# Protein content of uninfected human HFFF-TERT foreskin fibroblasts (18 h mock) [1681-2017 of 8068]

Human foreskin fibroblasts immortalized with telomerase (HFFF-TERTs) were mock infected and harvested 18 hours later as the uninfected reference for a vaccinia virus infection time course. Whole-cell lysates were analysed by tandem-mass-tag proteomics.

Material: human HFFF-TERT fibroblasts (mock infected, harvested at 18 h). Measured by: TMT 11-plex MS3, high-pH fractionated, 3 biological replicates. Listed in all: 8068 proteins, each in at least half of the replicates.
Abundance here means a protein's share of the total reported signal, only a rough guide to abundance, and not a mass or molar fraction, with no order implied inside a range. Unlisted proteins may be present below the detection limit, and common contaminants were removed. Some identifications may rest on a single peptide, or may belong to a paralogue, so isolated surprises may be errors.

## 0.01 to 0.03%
ABCF3
ACAA1
ACAD9
ACAT2
ACBD3
ACOT2
ADAM10
AGK
AHCYL1
AHNAK2
AIP
AK1
ANP32A
AP1M1
AP3M1
AQR
ARF3
ARHGAP29
ARHGEF7
ARID1B
ARMCX3
ARMT1
ARPC4
ARSB
ASAP1
ASS1
ATP1A3
ATP1B3
ATP5PF
ATP5PO
BCL2L2
BLMH
BLVRB
BPNT2
BZW2
C19orf53
C1orf198
CARM1
CCDC124
CCDC22
CD63
CDK13
CELF1
CHMP1B
CHMP2B
CIP2A
CLPX
CLTA
CLUH
CNOT3
COG3
COL16A1
COPE
COPG2
COPS2
CPSF1
CPSF7
CRK
CRMP1
CRYZ
CSK
CSTF3
CYB5R2
CYCS
CYP51A1
DAG1
DCTN4
DDAH2
DDOST
DDX10
DENR
DGKA
DHX16
DHX38
DIAPH2
DIAPH3
DIS3L2
DLG1
DLGAP5
DNAJC10
DNAJC11
DNAJC9
DNMBP
DNTTIP2
DOP1B
DPP9
DRG1
DTX3L
DUT
DYNLRB1
EBNA1BP2
ECE1
EDF1
EHMT1
EIF1AX
EIF2AK2
EIF2B1
EIF3M
ELMO2
ELOB
EML4
ENO2
EPHX1
ERH
ERLEC1
ERLIN2
EXOC3
EXOSC7
EXOSC8
FABP3
FAF1
FAM50A
FARSA
FBLN2
FDFT1
FHOD1
FIP1L1
FLT1
FRYL
FSTL1
FTSJ3
GCLM
GIT2
GLYR1
GMPR2
GNAO1
GNB1
GNL3
GPC1
GPHN
GPS1
GRB2
GSTK1
GSTM1
GSTM3
HIP1
HLTF
HNRNPA0
HSPA6
IFIT1
IFIT3
IKBKB
ILVBL
IMPDH1
IST1
IWS1
JPT2
KIF13A
KIF13B
KIF1B
KIF20A
KMT2A
KRR1
LACTB
LAMP1
LIMD1
LMAN2
LRRC40
LSG1
MAN2A1
MAP2K3
MAP3K20
MAP4K5
MAPK3
MBNL1
MEAK7
MESD
METAP1
MFN2
MIA2
MICALL1
MMUT
MOGS
MOXD1
MRPL39
MRPL45
MRTO4
MT1E
MT2A
MTMR6
MTPN
MYL3
NAA25
NAE1
NAXE
NCAPG
NCBP1
NCOA7
NDUFV3
NEFM
NF2
NHERF2
NOL11
NOP16
NPC2
NPLOC4
NSDHL
NUP160
NUP88
NXF1
PACS1
PAK3
PBXIP1
PC
PCOLCE
PCYOX1
PDCD4
PDE5A
PDHA1
PES1
PFDN2
PGLS
PHIP
PIK3C2A
PMM2
PNP
POFUT1
POGLUT3
POGZ
POLA1
POLD1
PPIL2
PPP2R1B
PPP2R2A
PRKG1
PRMT5
PRPF31
PRPH
PSMB3
PSMD8
PSMD9
PSME3
PTGR1
PTK2
PUM3
PUS7
RAB18
RAB2B
RAB6A
RASA2
RBM17
RBM22
RBM6
RBMS2
RCC1
RICTOR
RPL11
RPL22
RPL38
RRAS
RRP1
RRP1B
RTCA
RTF1
SACM1L
SAMHD1
SCAF8
SCD
SDAD1
SDF4
SEPTIN10
SERPINB1
SERPINB8
SH3BGRL
SH3GLB2
SH3PXD2A
SIL1
SLC25A12
SMC6
SMG8
SNAP23
SNRPA1
SNX12
SNX5
SPCS2
SPTBN4
SQSTM1
SRGAP1
SRM
SRP9
SRPK2
SRSF3
SRSF9
STAM
STK24
STRN
STX7
SULF1
SYAP1
SYNC
SYNPO
TANC1
TBC1D15
TBC1D2
TBC1D23
TBC1D5
TBC1D9B
TBCD
TGFBI
THUMPD1
THYN1
TM9SF3
TMEM43
TPX2
TRMT10C
TRMT5
TSR1
TUBGCP2
TWF2
UBASH3B
UBE2Z
UBE4A
UBE4B
UBFD1
UBQLN2
UBR1
UCHL5
UGGT2
URI1
UTP6
VCPIP1
VPS18
VPS50
VPS53
VWA8
WASH2P
WDR3
WDR82
WFS1
WIZ
ZC3H7A
ZFYVE16
ZMPSTE24
ZMYM4
ZNF512B
ZPR1
ZZEF1